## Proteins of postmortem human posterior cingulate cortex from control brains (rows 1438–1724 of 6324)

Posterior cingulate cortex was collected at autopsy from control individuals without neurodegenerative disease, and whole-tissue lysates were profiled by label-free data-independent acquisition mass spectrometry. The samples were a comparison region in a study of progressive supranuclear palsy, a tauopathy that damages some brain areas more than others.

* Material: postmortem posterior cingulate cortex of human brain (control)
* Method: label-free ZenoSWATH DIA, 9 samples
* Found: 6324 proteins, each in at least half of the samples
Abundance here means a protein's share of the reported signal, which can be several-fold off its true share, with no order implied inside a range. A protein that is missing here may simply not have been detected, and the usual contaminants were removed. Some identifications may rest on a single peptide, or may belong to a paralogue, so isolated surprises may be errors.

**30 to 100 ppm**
symbol	accession	protein
AASDHPPT	Q9NRN7	L-aminoadipate-semialdehyde dehydrogenase-phosphopantetheinyl transferase
ABCA3	Q99758	Phospholipid-transporting ATPase ABCA3
ABI1	Q8IZP0	Abl interactor 1
ABLIM1	O14639	Actin-binding LIM protein 1
ABLIM2	Q6H8Q1	Actin-binding LIM protein 2
ACAA1	P09110	3-ketoacyl-CoA thiolase, peroxisomal
ACAD8	Q9UKU7	Isobutyryl-CoA dehydrogenase, mitochondrial
ACTR10	Q9NZ32	Actin-related protein 10
ADCYAP1R1	P41586	Pituitary adenylate cyclase-activating polypeptide type I receptor
AGPAT1	Q99943	1-acyl-sn-glycerol-3-phosphate acyltransferase alpha
AGRN	O00468	Agrin
AGT	P01019	Angiotensinogen
AMPD2	Q01433	AMP deaminase 2
ANKRD44	Q8N8A2	Serine/threonine-protein phosphatase 6 regulatory ankyrin repeat subunit B
ANLN	Q9NQW6	Anillin
ANXA4	P09525	Annexin A4
APEX1	P27695	DNA repair nuclease/redox regulator APEX1
APOL2	Q9BQE5	Apolipoprotein L2
AQP1	P29972	Aquaporin-1
ARHGAP26	Q9UNA1	Rho GTPase-activating protein 26
ARPC5L	Q9BPX5	Actin-related protein 2/3 complex subunit 5-like protein
ASRGL1	Q7L266	Isoaspartyl peptidase/L-asparaginase
ATXN10	Q9UBB4	Ataxin-10
BASP1	P80723	Brain acid soluble protein 1
BAZ1B	Q9UIG0	Tyrosine-protein kinase BAZ1B
BCAS3	Q9H6U6	BCAS3 microtubule associated cell migration factor
BCKDHA	P12694	2-oxoisovalerate dehydrogenase subunit alpha, mitochondrial
BCL2L13	Q9BXK5	Bcl-2-like protein 13
BGN	P21810	Biglycan
BPNT1	O95861	3'(2'),5'-bisphosphate nucleotidase 1
C2CD5	Q86YS7	C2 domain-containing protein 5
CACNB1	Q02641	Voltage-dependent L-type calcium channel subunit beta-1
CAMKK2	Q96RR4	Calcium/calmodulin-dependent protein kinase kinase 2
CARHSP1	Q9Y2V2	Calcium-regulated heat-stable protein 1
CASK	O14936	Peripheral plasma membrane protein CASK
CD44	P16070	CD44 antigen
CD99L2	Q8TCZ2	CD99 antigen-like protein 2
CLASP1	Q7Z460	CLIP-associating protein 1
CLASP2	O75122	CLIP-associating protein 2
CMAS	Q8NFW8	N-acylneuraminate cytidylyltransferase
CMPK2	Q5EBM0	UMP-CMP kinase 2, mitochondrial
CNN3	Q15417	Calponin-3
CNTFR	P26992	Ciliary neurotrophic factor receptor subunit alpha
COA3	Q9Y2R0	Cytochrome c oxidase assembly factor 3 homolog, mitochondrial
COL4A5	P29400	Collagen alpha-5(IV) chain
COL6A2	P12110	Collagen alpha-2(VI) chain
COPB2	P35606	Coatomer subunit beta'
COPG1	Q9Y678	Coatomer subunit gamma-1
COQ6	Q9Y2Z9	Ubiquinone biosynthesis monooxygenase COQ6, mitochondrial
COQ9	O75208	Ubiquinone biosynthesis protein COQ9, mitochondrial
CPNE8	Q86YQ8	Copine-8
CPPED1	Q9BRF8	Serine/threonine-protein phosphatase CPPED1
CRIP2	P52943	Cysteine-rich protein 2
CRTAC1	Q9NQ79	Cartilage acidic protein 1
CSNK2B	P67870	Casein kinase II subunit beta
CUL2	Q13617	Cullin-2
CYB5B	O43169	Cytochrome b5 type B
CYLD	Q9NQC7	Ubiquitin carboxyl-terminal hydrolase CYLD
DDOST	P39656	Dolichyl-diphosphooligosaccharide--protein glycosyltransferase 48 kDa subunit
DDX3X	O00571	ATP-dependent RNA helicase DDX3X
DHRS7	Q9Y394	Dehydrogenase/reductase SDR family member 7
DIABLO	Q9NR28	Diablo IAP-binding mitochondrial protein
DNAJB1	P25685	DnaJ homolog subfamily B member 1
DNAJB6	O75190	DnaJ homolog subfamily B member 6
DNPH1	O43598	5-hydroxymethyl-dUMP N-hydrolase
DTNA	Q9Y4J8	Dystrobrevin alpha
EHD1	Q9H4M9	EH domain-containing protein 1
EIF2S3	P41091	Eukaryotic translation initiation factor 2 subunit 3
EIF3E	P60228	Eukaryotic translation initiation factor 3 subunit E
EIF3F	O00303	Eukaryotic translation initiation factor 3 subunit F
EIF4E	P06730	Eukaryotic translation initiation factor 4E
EIPR1	Q53HC9	EARP and GARP complex-interacting protein 1
ELAVL1	Q15717	ELAV-like protein 1
EML2	O95834	Echinoderm microtubule-associated protein-like 2
EML6	Q6ZMW3	Echinoderm microtubule-associated protein-like 6
ENPP6	Q6UWR7	Glycerophosphocholine cholinephosphodiesterase ENPP6
EPB41L4B	Q9H329	Band 4.1-like protein 4B
EPHA4	P54764	Ephrin type-A receptor 4
ERLIN2	O94905	Erlin-2
ESYT1	Q9BSJ8	Extended synaptotagmin-1
ETHE1	O95571	Persulfide dioxygenase ETHE1, mitochondrial
FAHD2A	Q96GK7	Oxaloacetate tautomerase FAHD2A, mitochondrial
FBXO41	Q8TF61	F-box only protein 41
FDXR	P22570	NADPH:adrenodoxin oxidoreductase, mitochondrial
FECH	P22830	Ferrochelatase, mitochondrial
FERMT2	Q96AC1	Fermitin family homolog 2
FGA	P02671	Fibrinogen alpha chain
FN3KRP	Q9HA64	Ketosamine-3-kinase
GABBR1	Q9UBS5	Gamma-aminobutyric acid type B receptor subunit 1
GAD1	Q99259	Glutamate decarboxylase 1
GATD1	Q8NB37	Glutamine amidotransferase-like class 1 domain-containing protein 1
GFUS	Q13630	GDP-L-fucose synthase
GGT7	Q9UJ14	Glutathione hydrolase 7
GM2A	P17900	Ganglioside GM2 activator
GMFB	P60983	Glia maturation factor beta
GMPPB	Q9Y5P6	Mannose-1-phosphate guanylyltransferase catalytic subunit beta
GNG4	P50150	Guanine nucleotide-binding protein G(I)/G(S)/G(O) subunit gamma-4
GPR158	Q5T848	Metabotropic glycine receptor
GPRIN1	Q7Z2K8	G protein-regulated inducer of neurite outgrowth 1
GRB2	P62993	Growth factor receptor-bound protein 2
GRIA3	P42263	Glutamate receptor 3
GRIN1	Q05586	Glutamate receptor ionotropic, NMDA 1
GRK2	P25098	Beta-adrenergic receptor kinase 1
GSK3A	P49840	Glycogen synthase kinase-3 alpha
GSPT1	P15170	Eukaryotic peptide chain release factor GTP-binding subunit ERF3A
GSTK1	Q9Y2Q3	Glutathione S-transferase kappa 1
GSTM1	P09488	Glutathione S-transferase Mu 1
GUK1	Q16774	Guanylate kinase
HAPLN4	Q86UW8	Hyaluronan and proteoglycan link protein 4
HDHD3	Q9BSH5	Haloacid dehalogenase-like hydrolase domain-containing protein 3
HMOX2	P30519	Heme oxygenase 2
HNRNPUL2	Q1KMD3	Heterogeneous nuclear ribonucleoprotein U-like protein 2
HPCA	P84074	Neuron-specific calcium-binding protein hippocalcin
IGHM	P01871	Immunoglobulin heavy constant mu
IGKV3-15	P01624	Immunoglobulin kappa variable 3-15
ILF2	Q12905	Interleukin enhancer-binding factor 2
INPP5A	Q14642	Inositol polyphosphate-5-phosphatase A
IRGQ	Q8WZA9	Immunity-related GTPase family Q protein
ITGAV	P06756	Integrin alpha-V
ITGB6	P18564	Integrin beta-6
ITPKA	P23677	Inositol-trisphosphate 3-kinase A
ITSN1	Q15811	Intersectin-1
KARS1	Q15046	Lysine--tRNA ligase
KCNA3	P22001	Potassium voltage-gated channel subfamily A member 3
KCNMA1	Q12791	Calcium-activated potassium channel subunit alpha-1
KHDRBS1	Q07666	KH domain-containing, RNA-binding, signal transduction-associated protein 1
KPNA6	O60684	Importin subunit alpha-7
LAMTOR3	Q9UHA4	Ragulator complex protein LAMTOR3
LCMT1	Q9UIC8	Leucine carboxyl methyltransferase 1
LGALS3BP	Q08380	Galectin-3-binding protein
LRP1	Q07954	Prolow-density lipoprotein receptor-related protein 1
LRRC59	Q96AG4	Leucine-rich repeat-containing protein 59
LRRK1	Q38SD2	Leucine-rich repeat serine/threonine-protein kinase 1
LYPLA1	O75608	Acyl-protein thioesterase 1
MACROD1	Q9BQ69	ADP-ribose glycohydrolase MACROD1
MADD	Q8WXG6	MAP kinase-activating death domain protein
MAPK8IP3	Q9UPT6	C-Jun-amino-terminal kinase-interacting protein 3
MARS1	P56192	Methionine--tRNA ligase, cytoplasmic
MBOAT7	Q96N66	Membrane-bound acylglycerophosphatidylinositol O-acyltransferase MBOAT7
MCCC2	Q9HCC0	Methylcrotonoyl-CoA carboxylase beta chain, mitochondrial
MFN2	O95140	Mitofusin-2
MMS19	Q96T76	MMS19 nucleotide excision repair protein homolog
MRPL12	P52815	Large ribosomal subunit protein bL12m
MT-CYB	P00156	Cytochrome b
MTARC2	Q969Z3	Mitochondrial amidoxime reducing component 2
MTMR1	Q13613	Phosphatidylinositol-3-phosphate phosphatase MTMR1
MYH14	Q7Z406	Myosin-14
MYLK	Q15746	Myosin light chain kinase, smooth muscle
NADK2	Q4G0N4	NAD kinase 2, mitochondrial
NANS	Q9NR45	N-acetylneuraminate-9-phosphate synthase
NCKIPSD	Q9NZQ3	NCK-interacting protein with SH3 domain
NECAB2	Q7Z6G3	N-terminal EF-hand calcium-binding protein 2
NELFE	P18615	Negative elongation factor E
NID1	P14543	Nidogen-1
NIF3L1	Q9GZT8	NIF3-like protein 1
NKTR	P30414	NK-tumor recognition protein
NPM1	P06748	Nucleophosmin
NPTXR	O95502	Neuronal pentraxin receptor
NQO1	P15559	NAD(P)H dehydrogenase [quinone] 1
NRXN3	Q9Y4C0	Neurexin-3
NUMBL	Q9Y6R0	Numb-like protein
OPA3	Q9H6K4	Optic atrophy 3 protein
OXSR1	O95747	Serine/threonine-protein kinase OSR1
PACSIN2	Q9UNF0	Protein kinase C and casein kinase substrate in neurons protein 2
PAK2	Q13177	Serine/threonine-protein kinase PAK 2
PANK4	Q9NVE7	4'-phosphopantetheine phosphatase
PDE1B	Q01064	Dual specificity calcium/calmodulin-dependent 3',5'-cyclic nucleotide phosphodiesterase 1B
PDIA4	P13667	Protein disulfide-isomerase A4
PDK2	Q15119	[Pyruvate dehydrogenase (acetyl-transferring)] kinase isozyme 2, mitochondrial
PEF1	Q9UBV8	Peflin
PGK2	P07205	Phosphoglycerate kinase 2
PITRM1	Q5JRX3	Presequence protease, mitochondrial
PKP4	Q99569	Plakophilin-4
PNPLA6	Q8IY17	Patatin-like phospholipase domain-containing protein 6
PON2	Q15165	Serum paraoxonase/arylesterase 2
PPA2	Q9H2U2	Inorganic pyrophosphatase 2, mitochondrial
PPIL1	Q9Y3C6	Peptidyl-prolyl cis-trans isomerase-like 1
PPM1A	P35813	Protein phosphatase 1A
PPP2R5D	Q14738	Serine/threonine-protein phosphatase 2A 56 kDa regulatory subunit delta isoform
PRKACA	P17612	cAMP-dependent protein kinase catalytic subunit alpha
PRKRA	O75569	Interferon-inducible double-stranded RNA-dependent protein kinase activator A
PRMT1	Q99873	Protein arginine N-methyltransferase 1
PRMT5	O14744	Protein arginine N-methyltransferase 5
PRPSAP2	O60256	Phosphoribosyl pyrophosphate synthase-associated protein 2
PRRT3	Q5FWE3	Proline-rich transmembrane protein 3
PSD	A5PKW4	PH and SEC7 domain-containing protein 1
PSMC4	P43686	26S proteasome regulatory subunit 6B
PSMC6	P62333	26S proteasome regulatory subunit 10B
PSMD12	O00232	26S proteasome non-ATPase regulatory subunit 12
PSMD4	P55036	26S proteasome non-ATPase regulatory subunit 4
PSMD6	Q15008	26S proteasome non-ATPase regulatory subunit 6
PSME1	Q06323	Proteasome activator complex subunit 1
PSMF1	Q92530	Proteasome inhibitor PI31 subunit
PSPC1	Q8WXF1	Paraspeckle component 1
PTGES2	Q9H7Z7	Prostaglandin E synthase 2
PTPRA	P18433	Receptor-type tyrosine-protein phosphatase alpha
PTPRS	Q13332	Receptor-type tyrosine-protein phosphatase S
QKI	Q96PU8	KH domain-containing RNA-binding protein QKI
RAB22A	Q9UL26	Ras-related protein Rab-22A
RAB39B	Q96DA2	Ras-related protein Rab-39B
RAB3GAP2	Q9H2M9	Rab3 GTPase-activating protein non-catalytic subunit
RAB4A	P20338	Ras-related protein Rab-4A
RAB6A	P20340	Ras-related protein Rab-6A
RAP2B	P61225	Ras-related protein Rap-2b
RARS1	P54136	Arginine--tRNA ligase, cytoplasmic
RBMX	P38159	RNA-binding motif protein, X chromosome
RDH11	Q8TC12	Retinol dehydrogenase 11
RFTN1	Q14699	Raftlin
RMDN3	Q96TC7	Regulator of microtubule dynamics protein 3
RPE	Q96AT9	Ribulose-phosphate 3-epimerase
RPL10	P27635	Large ribosomal subunit protein uL16
RPL30	P62888	Large ribosomal subunit protein eL30
RPL5	P46777	Large ribosomal subunit protein uL18
RPN1	P04843	Dolichyl-diphosphooligosaccharide--protein glycosyltransferase subunit 1
RPS12	P25398	Small ribosomal subunit protein eS12
RPS13	P62277	Small ribosomal subunit protein uS15
RTCA	O00442	RNA 3'-terminal phosphate cyclase
RTRAF	Q9Y224	RNA transcription, translation and transport factor protein
S100A6	P06703	Protein S100-A6
SDR39U1	Q9NRG7	Epimerase family protein SDR39U1
SERINC3	Q13530	Serine incorporator 3
SGTA	O43765	Small glutamine-rich tetratricopeptide repeat-containing protein alpha
SH2B2	O14492	SH2B adapter protein 2
SH3GLB1	Q9Y371	Endophilin-B1
SHANK3	Q9BYB0	SH3 and multiple ankyrin repeat domains protein 3
SHC3	Q92529	SHC-transforming protein 3
SLC10A3	P09131	P3 protein
SLC22A17	Q8WUG5	Solute carrier family 22 member 17
SLC25A1	P53007	Tricarboxylate transport protein, mitochondrial
SLC25A25	Q6KCM7	Mitochondrial adenyl nucleotide antiporter SLC25A25
SLC25A27	O95847	Mitochondrial uncoupling protein 4
SLC7A14	Q8TBB6	Solute carrier family 7 member 14
SLC9A6	Q92581	Sodium/hydrogen exchanger 6
SMS	P52788	Spermine synthase
SNRNP70	P08621	U1 small nuclear ribonucleoprotein 70 kDa
SNX27	Q96L92	Sorting nexin-27
SNX6	Q9UNH7	Sorting nexin-6
SORT1	Q99523	Sortilin
SPARCL1	Q14515	SPARC-like protein 1
SPTBN4	Q9H254	Spectrin beta chain, non-erythrocytic 4
SRP68	Q9UHB9	Signal recognition particle subunit SRP68
SSB	P05455	Lupus La protein
SSR1	P43307	Translocon-associated protein subunit alpha
STAM	Q92783	Signal transducing adapter molecule 1
STK24	Q9Y6E0	Serine/threonine-protein kinase 24
STRBP	Q96SI9	Spermatid perinuclear RNA-binding protein
SUGT1	Q9Y2Z0	Protein SGT1 homolog
SUOX	P51687	Sulfite oxidase, mitochondrial
SYNCRIP	O60506	Heterogeneous nuclear ribonucleoprotein Q
SYT2	Q8N9I0	Synaptotagmin-2
TAGLN	Q01995	Transgelin
TECR	Q9NZ01	Very-long-chain enoyl-CoA reductase
TGM2	P21980	Protein-glutamine gamma-glutamyltransferase 2
TIMM44	O43615	Mitochondrial import inner membrane translocase subunit TIM44
TIMP3	P35625	Metalloproteinase inhibitor 3
TJP2	Q9UDY2	Tight junction protein 2
TK2	O00142	Thymidine kinase 2, mitochondrial
TMLHE	Q9NVH6	Trimethyllysine dioxygenase, mitochondrial
TMOD1	P28289	Tropomodulin-1
TOM1	O60784	Target of Myb1 membrane trafficking protein
TPD52	P55327	Tumor protein D52
TPD52L2	O43399	Tumor protein D54
TPT1	P13693	Translationally-controlled tumor protein
TRAPPC1	Q9Y5R8	Trafficking protein particle complex subunit 1
TRIM3	O75382	Tripartite motif-containing protein 3
TRNT1	Q96Q11	CCA tRNA nucleotidyltransferase 1, mitochondrial
TSFM	P43897	Elongation factor Ts, mitochondrial
TSN	Q15631	Translin
TSPAN8	P19075	Tetraspanin-8
TST	Q16762	Thiosulfate sulfurtransferase
TTC7B	Q86TV6	Tetratricopeptide repeat protein 7B
TUBAL3	A6NHL2	Tubulin alpha chain-like 3
U2AF2	P26368	Splicing factor U2AF 65 kDa subunit
UBA5	Q9GZZ9	Ubiquitin-like modifier-activating enzyme 5
UBE2O	Q9C0C9	(E3-independent) E2 ubiquitin-conjugating enzyme
UBE2Z	Q9H832	Ubiquitin-conjugating enzyme E2 Z
UBQLN4	Q9NRR5	Ubiquilin-4
USO1	O60763	General vesicular transport factor p115
VARS1	P26640	Valine--tRNA ligase
VPS50	Q96JG6	Syndetin
VPS51	Q9UID3	Vacuolar protein sorting-associated protein 51 homolog
WDR13	Q9H1Z4	WD repeat-containing protein 13
WDR47	O94967	WD repeat-containing protein 47
WIPI2	Q9Y4P8	WD repeat domain phosphoinositide-interacting protein 2
WNK2	Q9Y3S1	Serine/threonine-protein kinase WNK2
XPO7	Q9UIA9	Exportin-7
ZC3H12D	A2A288	Probable ribonuclease ZC3H12D